## hisS (Histidine--tRNA ligase) in Escherichia coli

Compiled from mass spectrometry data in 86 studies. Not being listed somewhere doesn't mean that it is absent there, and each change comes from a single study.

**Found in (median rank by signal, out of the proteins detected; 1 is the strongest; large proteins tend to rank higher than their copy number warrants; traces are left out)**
  cultured cells (Escherichia coli with Escherichia virus T7) | no. 200 of 2700 (1 study)
  cultured cells (Escherichia coli with Piromyces finnis) | no. 200 of 1600 (1 study)
  adhered cells | no. 200 of 1000 (1 study)
  cultured cells | no. 310 of 1600 (73 studies, middle half 260 to 380)
  cultured cells (Escherichia coli with Escherichia phage hildybeyeler) | no. 390 of 2400 (1 study)
  biofilm | no. 460 of 2100 (2 studies, 430 to 480)
  cultured cells (Escherichia coli with Eggerthella lenta) | no. 400 of 1300 (1 study)
  SNU-C5 cells (Homo sapiens with Escherichia coli) | no. 4800 of 9100 (1 study)

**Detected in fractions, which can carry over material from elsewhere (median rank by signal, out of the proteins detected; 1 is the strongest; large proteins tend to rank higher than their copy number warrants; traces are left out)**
  cultured cells, membrane vesicles | no. 220 of 1500 (1 study)
  cultured cells, membrane vesicles, gradient fraction 10 | no. 190 of 1100 (1 study)
  cultured cells, membrane vesicles, gradient fraction 8 | no. 260 of 2000 (1 study)
  cultured cells, 20S particles | no. 210 of 1100 (1 study)
  cultured cells, OOPS interphase | no. 200 of 1100 (1 study)
  cultured cells, protein aggregates | no. 340 of 2400 (1 study)
  cultured cells, membrane vesicles, gradient fraction 7 | no. 310 of 2000 (1 study)
  cultured cells, membrane vesicles, gradient fraction 11 | no. 340 of 1900 (1 study)
  cultured cells, membranes | no. 360 of 2000 (1 study)
  cultured cells, Tris-soluble fraction | no. 230 of 830 (1 study)
  culture medium (Escherichia phage lambda with Escherichia coli) | no. 310 of 1500 (1 study)
  cultured cells, membrane vesicles, gradient fraction 6 | no. 370 of 2000 (1 study)
  cultured cells, inclusion bodies | no. 290 of 1100 (1 study)
  cultured cells, 30S ribosomal particles | no. 280 of 1000 (1 study)
  cultured cells, soluble fraction | no. 440 of 2100 (1 study)
  cultured cells, insoluble fraction | no. 370 of 1500 (2 studies, 250 to 500)
  cultured cells, membrane vesicles, gradient fraction 5 | no. 470 of 2000 (1 study)
  cultured cells, membrane vesicles, gradient fraction 3 | no. 460 of 1600 (1 study)
  cultured cells, membrane vesicles, gradient fraction 4 | no. 530 of 2000 (1 study)
  cultured cells, soluble high molecular weight fraction | no. 520 of 1800 (1 study)

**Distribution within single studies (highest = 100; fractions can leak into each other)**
  fractions of cultured cells: membrane vesicles, gradient fraction 8 100, membrane vesicles 98, membrane vesicles, gradient fraction 7 82, membrane vesicles, gradient fraction 10 81, down to membrane vesicles, gradient fraction 3 55
  fractions of cultured cells: Tris-soluble fraction 100

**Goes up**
  90 min outgrowth vs stationary phase (0 min) — Escherichia coli K-12 cells growing in LB — 1.7x (n=2)
  hfq deletion vs wild type — Escherichia coli K-12 MG1655 cells grown in Gutnick minimal medium and nitrogen-starved for 24 h — 1.5x (n=3)
  EPEC-1 infection (2 h) vs uninfected — human SNU-C5 colorectal cancer cells — 26x (n=2)
  EPEC-2 infection (2 h) vs uninfected — human SNU-C5 colorectal cancer cells — 22x (n=2)
  EPEC-1 TirAA infection (2 h) vs uninfected — human SNU-C5 colorectal cancer cells — 32x (n=2)

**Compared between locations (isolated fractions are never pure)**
  Tris/Triton X-100-soluble fraction vs Tris-soluble fraction — Escherichia coli K-12 MG1655 cells grown in LB to early stationary phase — quantified only in Tris-soluble (n=3)